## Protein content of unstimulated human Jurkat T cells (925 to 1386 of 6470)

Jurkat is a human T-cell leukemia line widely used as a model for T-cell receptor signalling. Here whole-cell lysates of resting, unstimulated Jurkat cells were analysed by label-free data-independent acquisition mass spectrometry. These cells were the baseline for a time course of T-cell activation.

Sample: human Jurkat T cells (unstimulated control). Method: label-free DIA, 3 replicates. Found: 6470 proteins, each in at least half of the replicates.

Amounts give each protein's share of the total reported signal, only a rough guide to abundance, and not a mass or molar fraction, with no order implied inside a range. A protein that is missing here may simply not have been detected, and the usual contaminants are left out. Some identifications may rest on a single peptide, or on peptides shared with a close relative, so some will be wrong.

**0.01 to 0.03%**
- ACADVL – Very long-chain specific acyl-CoA dehydrogenase, mitochondrial
- ACO1 – Cytoplasmic aconitate hydratase
- ACTN1/ACTN2 – Alpha-actinin-1
- ACYP1 – Acylphosphatase-1
- ADAM10 – Disintegrin and metalloproteinase domain-containing protein 10
- ADRM1 – Proteasomal ubiquitin receptor ADRM1
- ADSL – Adenylosuccinate lyase
- ADSS2 – Adenylosuccinate synthetase isozyme 2
- AGPS – Alkyldihydroxyacetonephosphate synthase, peroxisomal
- AIFM1 – Apoptosis-inducing factor 1, mitochondrial
- AK3 – GTP:AMP phosphotransferase AK3, mitochondrial
- AKR7A2 – Aflatoxin B1 aldehyde reductase member 2
- ALDH3A2 – Aldehyde dehydrogenase family 3 member A2
- ALDH5A1 – Succinate-semialdehyde dehydrogenase, mitochondrial
- AMPD2 – AMP deaminase 2
- ANKRD28 – Serine/threonine-protein phosphatase 6 regulatory ankyrin repeat subunit A
- ANP32B – Acidic leucine-rich nuclear phosphoprotein 32 family member B
- ANP32E – Acidic leucine-rich nuclear phosphoprotein 32 family member E
- ANXA2 – Annexin A2
- ANXA5 – Annexin A5
- AP1M1 – AP-1 complex subunit mu-1
- APEH – Acylamino-acid-releasing enzyme
- ARGLU1 – Arginine and glutamate-rich protein 1
- ARHGEF2 – Rho guanine nucleotide exchange factor 2
- ARHGEF6 – Rho guanine nucleotide exchange factor 6
- ARL8B – ADP-ribosylation factor-like protein 8B
- ARPC3 – Actin-related protein 2/3 complex subunit 3
- ATL3 – Atlastin-3
- ATP5IF1 – ATPase inhibitor, mitochondrial
- ATP5PF – ATP synthase peripheral stalk subunit F6, mitochondrial
- ATP6V1A – V-type proton ATPase catalytic subunit A
- BAG2 – BAG family molecular chaperone regulator 2
- BAG6 – Large proline-rich protein BAG6
- BCAT1 – Branched-chain-amino-acid aminotransferase, cytosolic
- BCCIP – BRCA2 and CDKN1A-interacting protein
- BID – BH3-interacting domain death agonist
- BOP1 – Ribosome biogenesis protein BOP1
- BPNT1 – 3'(2'),5'-bisphosphate nucleotidase 1
- BRI3BP – BRI3-binding protein
- BYSL – Bystin
- BZW2 – eIF5-mimic protein 1
- CAB39 – Calcium-binding protein 39
- CCAR1 – Cell division cycle and apoptosis regulator protein 1
- CCDC124 – Coiled-coil domain-containing protein 124
- CD2BP2 – CD2 antigen cytoplasmic tail-binding protein 2
- CD3D – T-cell surface glycoprotein CD3 delta chain
- CDK11B – Cyclin-dependent kinase 11B
- CDK2AP1/CDK2AP2 – Cyclin-dependent kinase 2-associated protein 1
- CDK5 – Cyclin-dependent kinase 5
- CENPV – Centromere protein V
- CHI3L2 – Chitinase-3-like protein 2
- CHMP1A – Charged multivesicular body protein 1a
- CLNS1A – Methylosome subunit pICln
- CNP – 2',3'-cyclic-nucleotide 3'-phosphodiesterase
- COMT – Catechol O-methyltransferase
- COPG1 – Coatomer subunit gamma-1
- COPS4 – COP9 signalosome complex subunit 4
- COPZ1 – Coatomer subunit zeta-1
- CORO1C – Coronin-1C
- COX6C – Cytochrome c oxidase subunit 6C
- CPNE1 – Copine-1
- CRYZ – Quinone oxidoreductase
- CSNK2A2 – Casein kinase II subunit alpha'
- CSTB – Cystatin-B
- CSTF2/CSTF2T – Cleavage stimulation factor subunit 2
- CTBP1 – C-terminal-binding protein 1
- CWC15 – Spliceosome-associated protein CWC15 homolog
- CYB5B – Cytochrome b5 type B
- CYB5R3 – NADH-cytochrome b5 reductase 3
- CYFIP1/CYFIP2 – Cytoplasmic FMR1-interacting protein 1
- CYRIB – CYFIP-related Rac1 interactor B
- CZIB – CXXC motif containing zinc binding protein
- DAD1 – Dolichyl-diphosphooligosaccharide--protein glycosyltransferase subunit DAD1
- DDX23 – Probable ATP-dependent RNA helicase DDX23
- DKC1 – H/ACA ribonucleoprotein complex subunit DKC1
- DLD – Dihydrolipoyl dehydrogenase, mitochondrial
- DLST – Dihydrolipoyllysine-residue succinyltransferase component of 2-oxoglutarate dehydrogenase complex, mitochondrial
- DNAJB1 – DnaJ homolog subfamily B member 1
- DOCK2 – Dedicator of cytokinesis protein 2
- DR1 – Protein Dr1
- DRAP1 – Dr1-associated corepressor
- DYNLL1 – Dynein light chain 1, cytoplasmic
- EEF1E1 – Eukaryotic translation elongation factor 1 epsilon-1
- EIF1AY/EIF1AX – Eukaryotic translation initiation factor 1A, Y-chromosomal
- EIF2A – Eukaryotic translation initiation factor 2A
- ELMO1/ELMO2 – Engulfment and cell motility protein 1
- EMD – Emerin
- ERP29 – Endoplasmic reticulum resident protein 29
- ERP44 – Endoplasmic reticulum resident protein 44
- ESYT2 – Extended synaptotagmin-2
- EXOSC2 – Exosome complex component RRP4
- FAM107B – Protein FAM107B
- FAM162A – Protein FAM162A
- FASN – Fatty acid synthase
- FKBP2 – Peptidyl-prolyl cis-trans isomerase FKBP2
- FN1 – Fibronectin
- FTSJ3 – pre-rRNA 2'-O-ribose RNA methyltransferase FTSJ3
- FUBP3 – Far upstream element-binding protein 3
- GABARAPL2 – Gamma-aminobutyric acid receptor-associated protein-like 2
- GLS – Glutaminase kidney isoform, mitochondrial
- GNL1 – Guanine nucleotide-binding protein-like 1
- GPX4 – Phospholipid hydroperoxide glutathione peroxidase GPX4
- GRAP2 – GRB2-related adapter protein 2
- GRWD1 – Glutamate-rich WD repeat-containing protein 1
- GTF3C4 – General transcription factor 3C polypeptide 4
- HADHA – Trifunctional enzyme subunit alpha, mitochondrial
- HCLS1 – Hematopoietic lineage cell-specific protein
- HDGFL2 – Hepatoma-derived growth factor-related protein 2
- HDHD5 – Haloacid dehalogenase-like hydrolase domain-containing 5
- HP1BP3 – Heterochromatin protein 1-binding protein 3
- HSPA14 – Heat shock 70 kDa protein 14
- HSPA1A/HSPA1B – Heat shock 70 kDa protein 1A
- HSPA6/HSPA1L – Heat shock 70 kDa protein 6
- IDI1 – Isopentenyl-diphosphate Delta-isomerase 1
- IFI16 – Gamma-interferon-inducible protein 16
- IKBKG – NF-kappa-B essential modulator
- IKZF1/IKZF2/IKZF3 – DNA-binding protein Ikaros
- IPO4 – Importin-4
- ISG15 – Ubiquitin-like protein ISG15
- KHDRBS3/KHDRBS1 – KH domain-containing, RNA-binding, signal transduction-associated protein 3
- KIF2A – Kinesin-like protein KIF2A
- KIF5B – Kinesin-1 heavy chain
- LETM1 – Mitochondrial proton/calcium exchanger protein
- LRBA – Lipopolysaccharide-responsive and beige-like anchor protein
- LSM2 – U6 snRNA-associated Sm-like protein LSm2
- LSM4 – U6 snRNA-associated Sm-like protein LSm4
- LSS – Lanosterol synthase
- LTA4H – Leukotriene A-4 hydrolase
- LUC7L/LUC7L2 – Putative RNA-binding protein Luc7-like 1
- LYPLA1 – Acyl-protein thioesterase 1
- MACROD1 – ADP-ribose glycohydrolase MACROD1
- MAD2L1 – Mitotic spindle assembly checkpoint protein MAD2A
- MAN2B1 – Lysosomal alpha-mannosidase
- MAP1A – Microtubule-associated protein 1A
- MAP1LC3B2/MAP1LC3B – Microtubule-associated protein 1 light chain 3 beta 2
- MAP2K1 – Dual specificity mitogen-activated protein kinase kinase 1
- MAP2K2/MAP2K1 – Dual specificity mitogen-activated protein kinase kinase 2
- MAP4 – Microtubule-associated protein 4
- MAPK1 – Mitogen-activated protein kinase 1
- MCRIP1 – Mapk-regulated corepressor-interacting protein 1
- MOB1B/MOB1A – MOB kinase activator 1B
- MRPS28 – Small ribosomal subunit protein bS1m
- MYBBP1A – Myb-binding protein 1A
- MYCBP – c-Myc-binding protein
- MYG1 – MYG1 exonuclease
- MYH10/MYH11 – Myosin-10
- NAMPT – Nicotinamide phosphoribosyltransferase
- NAXE – NAD(P)H-hydrate epimerase
- NCAPD2 – Condensin complex subunit 1
- NCLN – BOS complex subunit NCLN
- NDUFA8 – NADH dehydrogenase [ubiquinone] 1 alpha subcomplex subunit 8
- NDUFAF2 – NADH dehydrogenase [ubiquinone] 1 alpha subcomplex assembly factor 2
- NDUFS3 – NADH dehydrogenase [ubiquinone] iron-sulfur protein 3, mitochondrial
- NNT – NAD(P) transhydrogenase, mitochondrial
- NOP56 – Nucleolar protein 56
- NPC2 – NPC intracellular cholesterol transporter 2
- NPM3 – Nucleoplasmin-3
- NSF – Vesicle-fusing ATPase
- NTPCR – Cancer-related nucleoside-triphosphatase
- NUMA1 – Nuclear mitotic apparatus protein 1
- NUP210 – Nuclear pore membrane glycoprotein 210
- NUP50 – Nuclear pore complex protein Nup50
- NUP54 – Nucleoporin p54
- OXCT1 – Succinyl-CoA:3-ketoacid coenzyme A transferase 1, mitochondrial
- PABPC4 – Polyadenylate-binding protein 4
- PACS1 – Phosphofurin acidic cluster sorting protein 1
- PAFAH1B1 – Platelet-activating factor acetylhydrolase IB subunit beta
- PAFAH1B2 – Platelet-activating factor acetylhydrolase IB subunit alpha2
- PCNP – PEST proteolytic signal-containing nuclear protein
- PDCD4 – Programmed cell death protein 4
- PDCD5 – Programmed cell death protein 5
- PDHA1 – Pyruvate dehydrogenase E1 component subunit alpha, somatic form, mitochondrial
- PDHB – Pyruvate dehydrogenase E1 component subunit beta, mitochondrial
- PDLIM1 – PDZ and LIM domain protein 1
- PDXP – Chronophin
- PES1 – Pescadillo homolog
- PGM1 – Phosphoglucomutase-1
- PGP – Glycerol-3-phosphate phosphatase
- PLIN3 – Perilipin-3
- PLPBP – Pyridoxal phosphate homeostasis protein
- PM20D2 – Xaa-Arg dipeptidase
- PMPCA – Mitochondrial-processing peptidase subunit alpha
- PNN – Pinin
- PNPT1 – Polyribonucleotide nucleotidyltransferase 1, mitochondrial
- POLD1 – DNA polymerase delta catalytic subunit
- POLR1D – DNA-directed RNA polymerases I and III subunit RPAC2
- POLR2E – DNA-directed RNA polymerases I, II, and III subunit RPABC1
- PPAT – Amidophosphoribosyltransferase
- PPID – Peptidyl-prolyl cis-trans isomerase D
- PPIH – Peptidyl-prolyl cis-trans isomerase H
- PPIL1 – Peptidyl-prolyl cis-trans isomerase-like 1
- PPP2R5A – Serine/threonine-protein phosphatase 2A 56 kDa regulatory subunit alpha isoform
- PPP2R5C/PPP2R5D/PPP2R5E – Serine/threonine-protein phosphatase 2A 56 kDa regulatory subunit gamma isoform
- PPT1 – Palmitoyl-protein thioesterase 1
- PRAF2 – PRA1 family protein 2
- PRDX4 – Peroxiredoxin-4
- PREP – Prolyl endopeptidase
- PRKAA1 – 5'-AMP-activated protein kinase catalytic subunit alpha-1
- PRKACA/PRKACB – cAMP-dependent protein kinase catalytic subunit alpha
- PRKCA – Protein kinase C alpha type
- PRKCB/PRKCA – Protein kinase C beta type
- PRMT3 – Protein arginine N-methyltransferase 3
- PRPF38A – Pre-mRNA-splicing factor 38A
- PRPF6 – Pre-mRNA-processing factor 6
- PRPF8 – Pre-mRNA-processing-splicing factor 8
- PRPS1 – Ribose-phosphate pyrophosphokinase 1
- PRPSAP2/PRPSAP1 – Phosphoribosyl pyrophosphate synthase-associated protein 2
- PSMB5 – Proteasome subunit beta type-5
- PSMC5 – 26S proteasome regulatory subunit 8
- PSMC6 – 26S proteasome regulatory subunit 10B
- PSMD1 – 26S proteasome non-ATPase regulatory subunit 1
- PSMD4 – 26S proteasome non-ATPase regulatory subunit 4
- PSMD5 – 26S proteasome non-ATPase regulatory subunit 5
- PSMD9 – 26S proteasome non-ATPase regulatory subunit 9
- PSMG1 – Proteasome assembly chaperone 1
- PSPC1 – Paraspeckle component 1
- PSPH – Phosphoserine phosphatase
- PTMS – Parathymosin
- PUM3 – Pumilio homolog 3
- PWP2 – Periodic tryptophan protein 2 homolog
- PYCR1/PYCR2 – Pyrroline-5-carboxylate reductase 1, mitochondrial
- RAB10 – Ras-related protein Rab-10
- RAB14 – Ras-related protein Rab-14
- RAB1A/RAB1B – Ras-related protein Rab-1A
- RAB21 – Ras-related protein Rab-21
- RAB6A/RAB6B – Ras-related protein Rab-6A
- RAD18 – E3 ubiquitin-protein ligase RAD18
- RALYL – RNA-binding Raly-like protein
- RAP1GDS1 – Rap1 GTPase-GDP dissociation stimulator 1
- RBM10 – RNA-binding protein 10
- RBM17 – Splicing factor 45
- RFC4 – Replication factor C subunit 4
- RNASEH2B – Ribonuclease H2 subunit B
- RNASEH2C – Ribonuclease H2 subunit C
- RNF126 – E3 ubiquitin-protein ligase RNF126
- RNPS1 – RNA-binding protein with serine-rich domain 1
- RPA1 – Replication protein A 70 kDa DNA-binding subunit
- RPA3 – Replication protein A 14 kDa subunit
- RPL37A – Large ribosomal subunit protein eL43
- RPS29 – Small ribosomal subunit protein uS14
- RRP12 – RRP12-like protein
- RRP1B – Ribosomal RNA processing protein 1 homolog B
- RRP9 – U3 small nucleolar RNA-interacting protein 2
- RSL1D1 – Ribosomal L1 domain-containing protein 1
- SACM1L – Phosphatidylinositol-3-phosphatase SAC1
- SAE1 – SUMO-activating enzyme subunit 1
- SART1 – U4/U6.U5 tri-snRNP-associated protein 1
- SCCPDH – Saccharopine dehydrogenase-like oxidoreductase
- SDHB – Succinate dehydrogenase [ubiquinone] iron-sulfur subunit, mitochondrial
- SEC11A – Signal peptidase complex catalytic subunit SEC11A
- SEC23A/SEC23B – Protein transport protein Sec23A
- SEPTIN2 – Septin-2
- SF3A3 – Splicing factor 3A subunit 3
- SGTA – Small glutamine-rich tetratricopeptide repeat-containing protein alpha
- SHCBP1 – SHC SH2 domain-binding protein 1
- SHQ1 – Protein SHQ1 homolog
- SKIC8 – Superkiller complex protein 8
- SLC12A7 – Solute carrier family 12 member 7
- SLIRP – SRA stem-loop-interacting RNA-binding protein, mitochondrial
- SMAP – Small acidic protein
- SMARCA5 – SWI/SNF-related matrix-associated actin-dependent regulator of chromatin subfamily A member 5
- SMC1A – Structural maintenance of chromosomes protein 1A
- SMC4 – Structural maintenance of chromosomes protein 4
- SMS – Spermine synthase
- SNRNP40 – U5 small nuclear ribonucleoprotein 40 kDa protein
- SNRPA – U1 small nuclear ribonucleoprotein A
- SNRPB2/SNRPA – U2 small nuclear ribonucleoprotein B''
- SNW1 – SNW domain-containing protein 1
- SPAG9 – C-Jun-amino-terminal kinase-interacting protein 4
- SPCS3 – Signal peptidase complex subunit 3
- SQOR – Sulfide:quinone oxidoreductase, mitochondrial
- SRP68 – Signal recognition particle subunit SRP68
- SRSF5 – Serine/arginine-rich splicing factor 5
- STK39 – STE20/SPS1-related proline-alanine-rich protein kinase
- SUCLA2 – Succinate--CoA ligase [ADP-forming] subunit beta, mitochondrial
- SUGT1 – Protein SGT1 homolog
- SUMO1 – Small ubiquitin-related modifier 1
- SUMO2 – Small ubiquitin-related modifier 2
- SUPT5H – Transcription elongation factor SPT5
- TAF15 – TATA-binding protein-associated factor 2N
- TBC1D4/TBC1D1 – TBC1 domain family member 4
- TCEA1 – Transcription elongation factor A protein 1
- TCF7/LEF1 – Transcription factor 7
- TCOF1 – Treacle protein
- TERF2IP – Telomeric repeat-binding factor 2-interacting protein 1
- TFG – Protein TFG
- THOC2 – THO complex subunit 2
- THOC7 – THO complex subunit 7
- THOP1 – Thimet oligopeptidase
- TIMM44 – Mitochondrial import inner membrane translocase subunit TIM44
- TM9SF3 – Transmembrane 9 superfamily member 3
- TM9SF4 – Transmembrane 9 superfamily member 4
- TMED10 – Transmembrane emp24 domain-containing protein 10
- TMEM97 – Sigma intracellular receptor 2
- TMOD2 – Tropomodulin-2
- TOMM22 – Mitochondrial import receptor subunit TOM22 homolog
- TPD52L2 – Tumor protein D54
- TPM1 – Tropomyosin alpha-1 chain
- TPP2 – Tripeptidyl-peptidase 2
- TSR1 – Pre-rRNA-processing protein TSR1 homolog
- TTC1 – Tetratricopeptide repeat protein 1
- TUBG1 – Tubulin gamma-1 chain
- TXNDC12 – Thioredoxin domain-containing protein 12
- U2SURP – U2 snRNP-associated SURP motif-containing protein
- UBE2A – Ubiquitin-conjugating enzyme E2 A
- UBE2D1/UBE2D3/UBE2D2 – Ubiquitin-conjugating enzyme E2 D1
- UBE2K – Ubiquitin-conjugating enzyme E2 K
- UBL5 – Ubiquitin-like protein 5
- UCHL3 – Ubiquitin carboxyl-terminal hydrolase isozyme L3
- UCHL5 – Ubiquitin carboxyl-terminal hydrolase isozyme L5
- UFC1 – Ubiquitin-fold modifier-conjugating enzyme 1
- UFD1 – Ubiquitin recognition factor in ER-associated degradation protein 1
- UHRF1 – E3 ubiquitin-protein ligase UHRF1
- USO1 – General vesicular transport factor p115
- USP11 – Ubiquitin carboxyl-terminal hydrolase 11
- VAMP2 – Vesicle-associated membrane protein 2
- VARS1 – Valine--tRNA ligase
- VBP1 – Prefoldin subunit 3
- VDAC3 – Non-selective voltage-gated ion channel VDAC3
- VPS25 – Vacuolar protein-sorting-associated protein 25
- VPS29 – Vacuolar protein sorting-associated protein 29
- VPS4A – Vacuolar protein sorting-associated protein 4A
- VPS4B/FIGNL1/VPS4A – Vacuolar protein sorting-associated protein 4B
- VTA1 – Vacuolar protein sorting-associated protein VTA1 homolog
- XPNPEP1 – Xaa-Pro aminopeptidase 1
- XRN2 – 5'-3' exoribonuclease 2
- YWHAH – 14-3-3 protein eta
- ZC3H15 – Zinc finger CCCH domain-containing protein 15
- ZC3HAV1 – Zinc finger CCCH-type antiviral protein 1
- ZNF428 – Zinc finger protein 428
- ZNF638 – Zinc finger protein 638
- ZNF806 – Zinc finger protein 806

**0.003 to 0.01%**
- AASDHPPT – L-aminoadipate-semialdehyde dehydrogenase-phosphopantetheinyl transferase
- ABCF1 – ATP-binding cassette sub-family F member 1
- ABI1/ABI2 – Abl interactor 1
- AP2S1 – AP-2 complex subunit sigma
- ARHGEF7/ARHGEF6 – Rho guanine nucleotide exchange factor 7
- ARL6IP5 – PRA1 family protein 3
- ASNS – Asparagine synthetase [glutamine-hydrolyzing]
- ATP6V1G1 – V-type proton ATPase subunit G 1
- BTF3L4 – Transcription factor BTF3 homolog 4
- BZW1 – eIF5-mimic protein 2
- CASP3 – Caspase-3
- CDC123 – Translation initiation factor eIF2 assembly protein
- CDC34/UBE2R2 – Ubiquitin-conjugating enzyme E2 R1
- CDK2 – Cyclin-dependent kinase 2
- CGGBP1 – CGG triplet repeat-binding protein 1
- CHLSN – Protein cholesin
- CIAPIN1 – Anamorsin
- CIRBP – Cold-inducible RNA-binding protein
- COPS2 – COP9 signalosome complex subunit 2
- COPS3 – COP9 signalosome complex subunit 3
- CSTF1 – Cleavage stimulation factor subunit 1
- CTSB – Cathepsin B
- DCTN1 – Dynactin subunit 1
- DCTN3 – Dynactin subunit 3
- DDX18 – ATP-dependent RNA helicase DDX18
- DHCR24 – Delta(24)-sterol reductase
- DHRS4 – Dehydrogenase/reductase SDR family member 4
- DHRS7 – Dehydrogenase/reductase SDR family member 7
- DHX36 – ATP-dependent DNA/RNA helicase DHX36
- DNPEP – Aspartyl aminopeptidase
- DPM3 – Dolichol-phosphate mannosyltransferase subunit 3
- DYNLRB1 – Dynein light chain roadblock-type 1
- EIF3M – Eukaryotic translation initiation factor 3 subunit M
- ELOC – Elongin-C
- ERAP1 – Endoplasmic reticulum aminopeptidase 1
- FAF1 – FAS-associated factor 1
- FAM241B – Protein FAM241B
- FAM50A – Protein FAM50A
- FRG1 – Protein FRG1
- GALK1 – Galactokinase
- GATAD2A – Transcriptional repressor p66-alpha
- GLG1 – Golgi apparatus protein 1
- GNA14/GNA11/GNAQ – Guanine nucleotide-binding protein subunit alpha-14
- GOT1 – Aspartate aminotransferase, cytoplasmic
- GPKOW – G-patch domain and KOW motifs-containing protein
- GPS1 – COP9 signalosome complex subunit 1
- GRHPR – Glyoxylate reductase/hydroxypyruvate reductase
- GRSF1 – G-rich sequence factor 1
- GTF2I – General transcription factor II-I
- HACD3 – Very-long-chain (3R)-3-hydroxyacyl-CoA dehydratase 3
- HINT2 – Adenosine 5'-monophosphoramidase HINT2
- HLA-A – HLA class I histocompatibility antigen, A alpha chain
- HM13 – Signal peptide peptidase
- IGF2BP3/IGF2BP1 – Insulin-like growth factor 2 mRNA-binding protein 3
- ISCA1 – Iron-sulfur cluster assembly 1 homolog, mitochondrial
- ITGA4 – Integrin alpha-4
- LGALS9B/LGALS9C – Galectin-9B
- LONP1 – Lon protease homolog, mitochondrial
- LSM14A – Protein LSM14 homolog A
- LZIC – Protein LZIC
- MBNL1 – Muscleblind-like protein 1
- MRPL54 – Large ribosomal subunit protein mL54
- MRPS16 – Small ribosomal subunit protein bS16m
- MT2A/MT1X – Metallothionein-2
- MTHFD1L – Monofunctional C1-tetrahydrofolate synthase, mitochondrial
- MTREX – Exosome RNA helicase MTR4
- NDUFA4 – Cytochrome c oxidase subunit NDUFA4
- NDUFS1 – NADH-ubiquinone oxidoreductase 75 kDa subunit, mitochondrial
- NHP2 – H/ACA ribonucleoprotein complex subunit 2
- NRDC – Nardilysin
- NUDT2 – Bis(5'-nucleosyl)-tetraphosphatase [asymmetrical]
- OCIAD1 – OCIA domain-containing protein 1
- PBK – Lymphokine-activated killer T-cell-originated protein kinase
- PITPNB/PITPNA – Phosphatidylinositol transfer protein beta isoform
- PMVK – Phosphomevalonate kinase
- PPP2CA – Serine/threonine-protein phosphatase 2A catalytic subunit alpha isoform
- PPP6R3 – Serine/threonine-protein phosphatase 6 regulatory subunit 3
- PQBP1 – Polyglutamine-binding protein 1
- PRPF31 – U4/U6 small nuclear ribonucleoprotein Prp31
- PSMB8 – Proteasome subunit beta type-8
- PSMD3 – 26S proteasome non-ATPase regulatory subunit 3
- PTPRCAP – Protein tyrosine phosphatase receptor type C-associated protein
- PUF60 – Poly(U)-binding-splicing factor PUF60
- PWP1 – Periodic tryptophan protein 1 homolog
- PYGB – Glycogen phosphorylase, brain form
- RAB18 – Ras-related protein Rab-18
- RAB1B – Ras-related protein Rab-1B
- RBBP7 – Histone-binding protein RBBP7
- RBX1 – E3 ubiquitin-protein ligase RBX1
- RFC3 – Replication factor C subunit 3
- RIC8B – Chaperone Ric-8B
- RNF114 – E3 ubiquitin-protein ligase RNF114
- RPA2 – Replication protein A 32 kDa subunit
- RPL37 – Large ribosomal subunit protein eL37
- RRM1 – Ribonucleoside-diphosphate reductase large subunit
- RTF1 – RNA polymerase-associated protein RTF1 homolog
- RYBP – RING1 and YY1-binding protein
- SEC61B – Protein transport protein Sec61 subunit beta
- SEPTIN1 – Septin-1
- SLC25A1 – Tricarboxylate transport protein, mitochondrial
- SLC7A1 – High affinity cationic amino acid transporter 1
- SMARCA4 – SWI/SNF-related matrix-associated actin-dependent regulator of chromatin subfamily A member 4
- SMARCC2/SMARCC1 – SWI/SNF complex subunit SMARCC2
- SNX3 – Sorting nexin-3
- SPCS2 – Signal peptidase complex subunit 2
- SRP72 – Signal recognition particle subunit SRP72
- SRPK1 – SRSF protein kinase 1
- SRPK2/SRPK1 – SRSF protein kinase 2
- SRPRB – Signal recognition particle receptor subunit beta
- STK26 – Serine/threonine-protein kinase 26
- TCERG1 – Transcription elongation regulator 1
- THUMPD1 – THUMP domain-containing protein 1
- TM9SF2 – Transmembrane 9 superfamily member 2
- TMED4 – Transmembrane emp24 domain-containing protein 4
- TMED9 – Transmembrane emp24 domain-containing protein 9
- TMEM167A – Protein kish-A
- TNFAIP2 – Tumor necrosis factor alpha-induced protein 2
- TOR1AIP1 – Torsin-1A-interacting protein 1
- TRIP13 – Pachytene checkpoint protein 2 homolog
- TRIR – Telomerase RNA component interacting RNase
- UBA6 – Ubiquitin-like modifier-activating enzyme 6
- UCK2 – Uridine-cytidine kinase 2
- UFL1 – E3 UFM1-protein ligase 1
- UQCRH – Cytochrome b-c1 complex subunit 6, mitochondrial
- USP7 – Ubiquitin carboxyl-terminal hydrolase 7
- VPS26A – Vacuolar protein sorting-associated protein 26A
- WARS1 – Tryptophan--tRNA ligase, cytoplasmic
- WDR43 – WD repeat-containing protein 43
- XRCC1 – DNA repair protein XRCC1
- ZC3HAV1L – Zinc finger CCCH-type antiviral protein 1-like